Positive-ion lipid species detected in the canine cancer cell line CMT12

CMT12 is a canine cancer cell line from an established veterinary tumour cell line panel. Cells were cultured in RPMI 1640 with 10% fetal bovine serum, washed, counted into one-million-cell pellets, extracted with methyl-tert-butyl ether and analysed by reversed-phase LC-MS in positive ion mode. The survey was designed to relate each line's lipid composition to its sensitivity to ferroptosis, which depends on peroxidation of polyunsaturated lipids.

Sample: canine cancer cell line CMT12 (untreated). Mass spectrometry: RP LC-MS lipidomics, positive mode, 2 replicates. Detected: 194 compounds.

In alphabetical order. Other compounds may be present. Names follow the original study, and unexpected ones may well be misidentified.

• CE 16:0
• CE 16:1
• CE 18:1
• CE 18:2
• CE 18:3
• CE 20:1
• CE 20:2
• CE 20:3
• CE 20:4
• CE 20:5
• CE 22:1
• CE 22:2
• CE 22:3
• CE 22:4
• CE 22:5
• CE 22:6
• CE 24:1
• CE 24:4
• CE 24:6
• Cer 18:0;O2/16:0
• Cer 18:0;O2/22:0
• Cer 18:0;O2/24:0
• Cer 18:0;O2/24:1
• Cer 18:0;O2/26:0
• Cer 18:1;O/24:0
• Cer 18:1;O/24:1
• Cer 18:1;O2/14:0
• Cer 18:1;O2/15:0
• Cer 18:1;O2/16:0
• Cer 18:1;O2/18:0
• Cer 18:1;O2/20:0
• Cer 18:1;O2/22:0
• Cer 18:1;O2/22:1
• Cer 18:1;O2/23:0
• Cer 18:1;O2/24:0
• Cer 18:1;O2/24:1
• Cer 18:1;O2/26:0
• Cer 18:1;O2/26:1
• Cer 18:2;O2/16:0
• Cer 18:2;O2/22:0
• Cer 18:2;O2/24:0
• Cer 18:2;O2/26:0
• Cer 19:1;O2/24:0
• Coenzyme Q10
• DG 14:0_16:0
• DG 14:0_16:1
• DG 16:0_16:0
• DG 16:0_16:1
• DG 16:0_17:1
• DG 16:0_18:0
• DG 16:0_18:1
• DG 16:0_20:3
• DG 16:0_20:4
• DG 16:0_22:0
• DG 16:0_22:1
• DG 16:0_24:0
• DG 16:0_24:1
• DG 16:1_16:1
• DG 16:1_18:1
• DG 16:1_21:0
• DG 16:1_24:0
• DG 17:2_18:0
• DG 18:0_18:0
• DG 18:0_18:1
• DG 18:0_20:2
• DG 18:0_20:4
• DG 18:0_22:3 (tentative)
• DG 18:0_22:4
• DG 18:0_22:5
• DG 18:1_18:1
• DG 18:1_18:2
• DG 18:1_19:1
• DG 18:1_20:2
• DG 18:1_20:4
• DG 18:1_22:1
• DG 18:1_22:2
• DG 18:1_22:3 (tentative)
• DG 18:1_22:4
• DG 18:1_22:5
• DG 18:1_22:6
• DG 18:1_24:0
• DG 18:1_24:1
• DG 18:1_24:4
• Hex2Cer 18:1;O2/16:0
• Hex2Cer 18:1;O2/24:0
• Hex2Cer 18:1;O2/24:1
• Hex3Cer 18:1;O2/24:1
• HexCer 18:1;O2/16:0
• HexCer 18:1;O2/22:0
• HexCer 18:1;O2/24:0
• HexCer 18:1;O2/26:0
• HexCer 18:1;O2/26:1
• HexCer 18:2;O2/16:0
• SM 32:1;O2
• SM 32:2;O2
• SM 33:1;O2
• SM 34:0;O2
• SM 34:1;O2
• SM 34:2;O2
• SM 35:1;O2
• SM 36:1;O2
• SM 36:2;O2
• SM 38:1;O2
• SM 38:2;O2
• SM 40:0;O2
• SM 40:1;O2
• SM 41:1;O2
• SM 42:1;O2
• SM 42:2;O2
• SM 42:3;O2
• SM 44:1;O2
• SM 44:2;O2
• ST 27:1;O
• ST 27:2;O
• TG 12:0_12:0_16:0
• TG 12:0_14:0_16:0
• TG 13:0_14:0_16:0
• TG 14:0_14:0_16:0
• TG 14:0_14:0_16:1
• TG 14:0_14:1_16:1
• TG 14:0_15:0_16:0
• TG 14:0_15:0_18:1
• TG 14:0_15:0_18:4
• TG 14:0_16:0_16:0
• TG 14:0_16:0_16:1
• TG 14:0_16:0_18:1
• TG 14:0_16:1_17:1
• TG 14:1_15:0_16:1
• TG 15:0_16:0_16:0
• TG 15:0_16:0_18:1
• TG 15:0_16:1_18:1
• TG 16:0_16:0_16:0
• TG 16:0_16:0_18:0
• TG 16:0_16:0_18:1
• TG 16:0_16:0_24:0
• TG 16:0_16:1_18:1
• TG 16:0_16:1_22:6
• TG 16:0_17:0_18:0
• TG 16:0_17:0_18:1
• TG 16:0_17:1_18:1
• TG 16:0_18:0_18:0
• TG 16:0_18:0_18:1
• TG 16:0_18:0_20:0
• TG 16:0_18:1_18:1
• TG 16:0_18:1_22:0
• TG 16:0_18:1_22:1
• TG 16:0_18:1_22:5
• TG 16:0_18:1_22:6
• TG 16:0_18:1_24:0
• TG 16:0_18:1_24:1
• TG 16:0_18:2_20:4
• TG 16:1_16:1_20:4
• TG 16:1_16:1_20:5
• TG 16:1_18:1_18:1
• TG 16:1_18:1_20:3
• TG 16:1_18:1_22:6
• TG 16:1_18:1_24:1
• TG 17:0_18:0_18:1
• TG 17:0_18:1_18:1
• TG 17:0_18:1_22:1
• TG 17:0_18:1_22:6
• TG 17:1_18:1_18:1
• TG 17:1_18:1_18:2
• TG 17:1_18:1_20:2
• TG 17:1_18:1_20:3
• TG 17:1_18:1_22:1
• TG 17:1_18:1_22:3 (tentative)
• TG 18:0_18:0_18:1
• TG 18:0_18:1_18:1
• TG 18:0_18:1_19:1
• TG 18:0_18:1_20:3
• TG 18:0_18:1_24:0
• TG 18:1_18:1_18:1
• TG 18:1_18:1_18:2
• TG 18:1_18:1_19:1
• TG 18:1_18:1_20:1
• TG 18:1_18:1_20:3
• TG 18:1_18:1_22:2
• TG 18:1_18:1_22:4
• TG 18:1_18:1_22:5
• TG 18:1_18:1_22:6
• TG 18:1_18:1_24:0
• TG 18:1_18:1_24:1
• TG 18:1_18:2_22:6
• TG 18:1_18:2_24:1
• TG 18:1_19:1_20:2
• TG 18:1_19:1_22:1 (tentative)
• TG 18:1_20:1_22:3
• TG 18:1_20:1_24:0
• TG 18:1_20:1_24:1
• TG 18:1_20:2_24:1
• TG 18:1_20:4_24:0
• TG 18:1_22:2_24:0
• TG 18:1_22:2_24:1

A wide range of cholesteryl esters, including polyunsaturated and very-long-chain forms, is accompanied by extensive ceramide, hexosylceramide and sphingomyelin series. Many diacylglycerols and triacylglycerols carry polyunsaturated chains, for instance DG 18:1_22:5 and TG 18:1_18:1_22:6. Phospholipids such as PC and PE were acquired in negative ion mode and are not included here.